# Rcl1 RNA 3'-terminal phosphate cyclase-like protein, Mus musculus

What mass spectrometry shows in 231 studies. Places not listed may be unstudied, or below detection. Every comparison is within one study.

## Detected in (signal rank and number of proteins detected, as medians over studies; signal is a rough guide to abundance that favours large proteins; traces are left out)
  primary neurons — #1200 of 9200 (1 study)
  hepatoma cells — #1200 of 8600 (1 study)
  MH22a cells — #1000 of 6300 (1 study)
  gastruloids — #1100 of 5000 (1 study)
  pluripotent stem cells — #1300 of 7000 (1 study)
  activated B cells — #1600 of 7800 (2 studies, 1100 to 2100)
  embryonic stem cells — #1300 of 4900 (24 studies, middle half 1200 to 1700)
  muscle stem cells — #1600 of 6900 (1 study)
  spermatocytes — #1700 of 7000 (1 study)
  IMG microglial cells — #1900 of 7700 (2 studies, 1800 to 2000)
  LLC cells — #1600 of 5500 (1 study)
  CD8+ T cells — #1800 of 6700 (12 studies, middle half 1600 to 1900)
  cytotoxic T cells — #1800 of 6600 (5 studies, 1500 to 2900)
  Th17 cells — #1500 of 4600 (2 studies, 1500 to 1600)
  N9 microglia — #1800 of 6300 (1 study)
  fibroblasts — #1900 of 6400 (2 studies, 1600 to 2100)
  spermatogonia — #1900 of 5900 (2 studies, 1600 to 2100)
  T cells — #1900 of 6100 (3 studies, 1000 to 2200)
  embryo — #1800 of 5700 (1 study)
  KP-1 cells — #1500 of 3600 (1 study)
  activated splenocytes — #1800 of 5000 (1 study)
  muscle satellite cells — #1300 of 2700 (1 study)
  Neuro-2a cells — #2100 of 6900 (3 studies, 1700 to 2600)
  B cells — #2000 of 6000 (3 studies, 1400 to 2800)
  lymph node T cells — #2100 of 7000 (1 study)
  CGR8 cells — #2000 of 6000 (1 study)
  head — #1900 of 5800 (1 study)
  preCFU-E bone marrow progenitors — #1700 of 4400 (1 study)
  T-cell blasts — #1700 of 4100 (1 study)
  Th2 cells — #2200 of 7200 (2 studies, 1900 to 2500)
  primary myoblasts — #1900 of 5000 (2 studies, 1800 to 2000)
  blastocyst — #1700 of 4200 (3 studies, 1300 to 3700)
  hematopoietic progenitor cells — #2200 of 6600 (1 study)
  BMA3.1A7 cells — #2000 of 5500 (1 study)
  J774A.1 cells — #2100 of 5900 (1 study)
  anterior presomitic mesoderm — #2400 of 7500 (1 study)
  immortalized macrophages — #2000 of 4900 (1 study)
  marginal zone B cells — #2000 of 4900 (1 study)
  splenic marginal zone B cells — #2000 of 4900 (1 study)
  immortalized bone marrow-derived macrophages — #2100 of 5400 (2 studies)
  activated CD4+ T cells — #2000 of 4600 (2 studies, 1600 to 2400)
  blood progenitor cells — #2700 of 8300 (1 study)
  somites — #2500 of 7500 (1 study)
  posterior presomitic mesoderm — #2500 of 7400 (1 study)
  BV-2 cells — #2300 of 6200 (3 studies, 2000 to 2500)
  embryonic fibroblasts — #2400 of 6400 (16 studies, middle half 1900 to 3000)
  Ba/F3 cells — #2100 of 4900 (3 studies, 1800 to 2400)
  Pfa1 embryonic fibroblasts — #1300 of 1900 (1 study)
  MEF cells — #2200 of 5100 (1 study)
  Hepa 1-6 cells — #2400 of 6100 (2 studies)
  intestinal organoids — #2300 of 5300 (2 studies, 2100 to 2400)
  NSC-34 cells — #2500 of 6300 (1 study)
  CD4+ T cells — #2700 of 7100 (7 studies, 1900 to 3400)
  LM3 cells — #2400 of 5800 (1 study)
  retinal progenitor cells — #2200 of 4700 (1 study)
  intestine — #2200 of 4500 (1 study)
  Y1 cells — #1900 of 3400 (1 study)
  spleen B cells — #2600 of 5900 (2 studies, 2400 to 2800)
  Pfa1 cells — #2100 of 4100 (1 study)
  RAW264.7 cells — #2500 of 5300 (3 studies, 1800 to 2900)
  lung adenocarcinoma cells — #2500 of 5500 (1 study)
  glomerulus — #2200 of 4000 (1 study)
  kidney medullary cells — #2300 of 4200 (1 study)
  thymus — #3100 of 7900 (2 studies, 2500 to 3800)
  KPK cells — #2200 of 3700 (1 study)
  AML12 cells — #2300 of 4100 (3 studies, 2300 to 2800)
  NIH-3T3 cells — #2600 of 5300 (6 studies, 1100 to 2800)
  preMegE bone marrow progenitors — #2400 of 4200 (1 study)
  small cell lung cancer cells — #2700 of 5700 (1 study)
  fetal liver HSPCs — #2100 of 3300 (1 study)
  iKras PDAC cells — #2600 of 5100 (1 study)
  microglia — #3100 of 7400 (3 studies, 2900 to 5900)
  cancer-associated fibroblasts — #2700 of 5500 (1 study)
  colon epithelium (Mus musculus with Citrobacter rodentium) — #3000 of 6300 (1 study)
  colon epithelial cells — #3100 of 6800 (3 studies, 2100 to 4300)
  mIMCD-3 cells — #2700 of 5100 (2 studies, 2500 to 2800)
  Hoxb8 progenitor cells — #2600 of 4800 (1 study)
  naive CD8+ T cells — #2600 of 4700 (2 studies, 2400 to 2900)
  ML-1 cells — #3300 of 7000 (1 study)
  bone marrow monocytes — #2500 of 4100 (1 study)
  C2C12 cells — #3100 of 6100 (2 studies, 2600 to 3600)
  MutuDC cells — #3200 of 6400 (1 study)
  MIN6 cells — #3700 of 8300 (1 study)
  naive CD4+ T cells — #2800 of 4500 (1 study)
  spleen — #3600 of 7800 (8 studies, middle half 3500 to 4200)
  round spermatids — #3500 of 7000 (1 study)
  splenic red pulp macrophages — #3300 of 6400 (1 study)
  bone marrow pro/pre-B cells — #2700 of 4200 (1 study)
  B16 cells — #3200 of 5600 (1 study)
  spinal cord macrophages — #3900 of 8400 (1 study)
  neural stem cells — #3400 of 6000 (2 studies, 2100 to 4600)
  B16-F10 cells — #3700 of 7400 (1 study)
  pancreatic cancer cells — #3700 of 7100 (1 study)
  hepatocytes — #3700 of 7100 (2 studies, 3700 to 3800)
  bone marrow-derived macrophages — #3900 of 7800 (1 study)
  full-grown oocytes — #2900 of 4200 (1 study)
  mini-oocytes — #3500 of 6000 (1 study)
  E0771 cells — #3500 of 6000 (1 study)
  spinal cord stem cell cultures — #4000 of 7700 (1 study)
  colon — #4400 of 9400 (2 studies, 3700 to 5200)
  peritoneal macrophages — #3800 of 6800 (1 study)
  cardiac outflow tract — #3700 of 6200 (1 study)
  neocortex — #3400 of 5100 (1 study)
  tenocytes — #3800 of 6200 (1 study)
  paw skin — #4200 of 6900 (2 studies, 3800 to 4600)
  pancreas — #4400 of 7400 (2 studies, 4000 to 4700)
  skin fibroblasts — #3700 of 5400 (1 study)
  cultured microglia — #4300 of 7000 (1 study)
  kidney glomerulus — #4800 of 8800 (1 study)
  bone marrow — #4500 of 7600 (2 studies, 4200 to 4800)
  ovary — #4600 of 7900 (1 study)
  embryo head — #4400 of 7400 (1 study)
  preosteoclasts — #3900 of 5600 (1 study)
  γδT17 cells — #4100 of 6100 (1 study)
  intestinal epithelial cells — #4700 of 7300 (1 study)
  testis — #5100 of 8400 (3 studies, 2600 to 7300)
  stomach — #5000 of 7700 (2 studies, 4900 to 5000)
  lung fibroblasts — #4800 of 7100 (1 study)
  kidney — #5000 of 7500 (4 studies, 4200 to 6800)
  liver — #4900 of 7300 (9 studies, middle half 3700 to 5800)
  pancreatic islets — #5500 of 8500 (2 studies, 5100 to 5800)
  gonadal white adipocytes — #5300 of 7600 (1 study)
  glomeruli — #6400 of 9700 (1 study)

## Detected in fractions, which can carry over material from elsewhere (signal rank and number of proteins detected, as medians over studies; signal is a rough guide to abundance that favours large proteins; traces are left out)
  pluripotent stem cells, chromatin — #310 of 5600 (1 study)
  embryonic stem cells, mitotic chromosomes — #450 of 3100 (1 study)
  embryonic stem cells, chromatin — #480 of 3500 (5 studies, 91 to 690)
  leptotene/zygotene spermatocytes, chromatin — #370 of 1700 (1 study)
  embryonic stem cells, nucleus — #640 of 4900 (2 studies, 620 to 660)
  C2C12 cells, nucleus — #900 of 5800 (1 study)
  early differentiated embryonic stem cells, chromatin — #920 of 4200 (1 study)
  epiblast stem cells, chromatin — #980 of 4000 (1 study)
  embryonic stem cells, nuclear extract — #1100 of 3800 (1 study)
  mesothelial cells, membranes — #1400 of 6000 (1 study)

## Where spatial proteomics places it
  nucleus — RAW264.7 cells
  nucleus, non-chromatin — E14TG2a cells

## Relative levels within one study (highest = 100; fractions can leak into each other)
  BV-2 cells 100, microglia 49, cultured microglia 20
  fractions of neural stem cells: nucleus 100, whole 15, cytosol 14

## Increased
  8-cell embryo vs 4-cell embryo — mouse oocytes and preimplantation embryos — 2.1× (n=3)
  LPS + IL-4 stimulation vs naive — primary B cells from mouse lymph nodes, activated in culture — 2.1× (n=3)
  activated vs naive — primary B cells from mouse lymph nodes — 1.9× (n=3)
  LPS and IL-4 (24 h) vs naive — CD19+ B cells sorted from lymph nodes of adult C57BL/6 mice — 1.9× (n=3)
  TLR9 ligand added vs none, in wild-type B cells stimulated with anti-IgM and anti-CD40 — splenic CD23+ B cells from mice, purified and stimulated in vitro — 1.4× (n=4)
  TLR9 ligand added vs none, in Rock1 knockout B cells stimulated with anti-IgM and anti-CD40 — splenic CD23+ B cells from mice, purified and stimulated in vitro — 1.3× (n=4)
  anti-CD40 + IL-4 (40 h) vs naive — B cells purified from lymph nodes of adult C57BL/6 mice — 1.8× (n=3)
  anti-IgM (40 h) vs naive — B cells purified from lymph nodes of adult C57BL/6 mice — 1.9× (n=3)
  anti-IgM + anti-CD40 (40 h) vs naive — B cells purified from lymph nodes of adult C57BL/6 mice — 2.4× (n=3)
  anti-IgM + anti-CD40 + IL-4 (40 h) vs naive — B cells purified from lymph nodes of adult C57BL/6 mice — 2.2× (n=3)
  anti-IgM + IL-4 (40 h) vs naive — B cells purified from lymph nodes of adult C57BL/6 mice — 1.8× (n=3)
  leukemia with heterozygous mutant IL7R vs control pro/pre-B cells — sorted CD45-intermediate B220-intermediate IgM-negative pro- and pre-B cell precursors from bone marrow of mice — 1.8× (n=3)
  leukemia with homozygous mutant IL7R vs control pro/pre-B cells — sorted CD45-intermediate B220-intermediate IgM-negative pro- and pre-B cell precursors from bone marrow of mice — 1.9× (n=3)
  wild-type C. rodentium-attached cells (6 dpi) vs uninfected — EpCAM+ colonic epithelial cells sorted from distal colon of C57BL/6 mice — 1.5× (n=3)
  CRM12 C. rodentium-attached cells (6 dpi) vs uninfected — EpCAM+ colonic epithelial cells sorted from distal colon of C57BL/6 mice — 1.6× (n=3)
  CYLD-deficient vs wild-type, day 3 of reprogramming — mouse embryonic fibroblasts and early iPSC colonies during reprogramming with Yamanaka factors — 1.7× (n=3)
  CYLD-deficient vs wild-type, day 4 of reprogramming — mouse embryonic fibroblasts and early iPSC colonies during reprogramming with Yamanaka factors — 2.1× (n=3)
  day 3 vs day 0 of reprogramming, wild-type — mouse embryonic fibroblasts and early iPSC colonies during reprogramming with Yamanaka factors — 1.7× (n=3)
  day 3 vs day 0 of reprogramming, CYLD-deficient — mouse embryonic fibroblasts and early iPSC colonies during reprogramming with Yamanaka factors — 2.2× (n=3)
  72 h vs 0 h — mouse embryonic stem cell-derived gastruloids — 1.5× (n=3)
  LPS (24 h) vs untreated — immortalized mouse macrophages (wild type) — 1.6× (n=3)
  LPS (6 h) vs untreated, in MARCKS knockout cells — immortalized mouse macrophages with CRISPR MARCKS knockout — 1.6× (n=3)
  LPS (24 h) vs untreated, in MARCKS knockout cells — immortalized mouse macrophages with CRISPR MARCKS knockout — 1.9× (n=3)
  wild-type Citrobacter rodentium infection vs uninfected — intestinal epithelial cells isolated from the colon of mice — 2.1× (n=2)
  ischemia-reperfusion injury vs sham, both on control diet — kidney of male mice — 1.6× (n=3)
  lanifibranor (30 mg/kg, 21 days) vs vehicle — liver of female Lal-/- (lysosomal acid lipase-deficient) mice — 2× (n=4)
  liver-specific Lonp1 knockout vs wild type — liver of mice — 1.9× (n=3)
  low arginine vs normal arginine medium, both with GCN2iB — mouse MBEC4 brain microvascular endothelial cells — 1.6× (n=3)
  osmotic stress (sucrose 450 mosm/L, 24 h) vs control medium, both mock transfected — mouse embryonic fibroblast (MEF) cells — 1.5× (n=5)
  siRNA knockdown vs negative control siRNA — cultured NG2-positive pericytes from mouse skin — 1.9× (n=3)

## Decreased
  C. rodentium-attached vs non-attached cells, wild-type infection at 6 dpi — EpCAM+ colonic epithelial cells sorted from distal colon of C57BL/6 mice — 2.2× (n=3)
  C. rodentium-attached vs non-attached cells, CRM12 infection at 6 dpi — EpCAM+ colonic epithelial cells sorted from distal colon of C57BL/6 mice — 1.7× (n=3)
  oxaliplatin (50 uM, 48 h) vs vehicle — cultured dorsal root ganglion explants of adult wild-type mice — 1.7× (n=4)
  2i + LIF medium vs serum + LIF medium — chromatin purified by SPACE from 46C mouse embryonic stem cells — 1.9× (n=2)
  differentiated enterocyte-like state (Wnt inhibition with IWP-2) vs crypt-like state (Wnt stimulation with CHIR99021) — mini-gut organoids grown from mouse Lgr5+ intestinal stem cells in Matrigel — 3.6× (n=3)
  differentiated (Wnt inhibition, IWP-2) vs crypt-like (Wnt stimulation, CHIR99021) — mini-gut organoids grown in Matrigel from mouse Lgr5+ intestinal stem cells — 3.6× (n=3)
  4 weeks vs 1 week of age — kidney of C57BL/6J mice — 1.8× (n=10)
  hepatocyte Tsc1 knockout vs wild type — livers of adult female mice after 24 h fasting — 1.6× (n=4)
  hepatocyte Tsc1 knockout with RagA GTP vs wild type — livers of adult female mice after 24 h fasting — 1.9× (n=4)
  IL-4 vs untreated — cultured primary mouse mast cells — 1.6× (n=4)
  IgE and IL-4 vs untreated — cultured primary mouse mast cells — 2.1× (n=4)
  IL-4 and IL-33 vs untreated — cultured primary mouse mast cells — 1.5× (n=4)
  IgE, IL-4 and IL-33 vs untreated — cultured primary mouse mast cells — 1.5× (n=4)
  early diplotene vs late pachytene spermatocytes — sorted male germ cells from mouse testis — 1.5× (n=3)

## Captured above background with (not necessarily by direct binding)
  flow-sorted mitotic chromosomes vs mitotic lysate pellet — mitotic lysate pellet of metaphase-arrested mouse E14Tg2a embryonic stem cells — 4.2× (n=3)
  Biotin-pd7SK pull-down vs scrambled Biotin-scr control — streptavidin pull-downs with biotinylated RNA oligonucleotides from lysate of mouse NSC-34 cells — 5.7× (n=3)

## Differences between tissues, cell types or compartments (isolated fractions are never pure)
  nucleus vs whole cell input — mouse neural stem cells — 6.8× higher (n=4)
  nucleus vs cytosol — mouse neural stem cells — 7.2× higher (n=4)
  pDC vs cDC2 — Mus musculus — 1.7× lower (n=4)
  preCFU-E vs preMegE, both wild type — Mus musculus — 1.6× higher (n=3)
  TIS vs parental cell lysate — Mus musculus T-cell blasts — quantified only in CD4 T cells (n=3)
  exosomes vs parental cell lysate — Mus musculus T-cell blasts — 22× lower (n=3)
  TIS vs parental cell lysate — Mus musculus T-cell blasts — 17× lower (n=3)
  exosomes vs parental cell lysate — Mus musculus T-cell blasts — quantified only in CD8 T cells (n=3)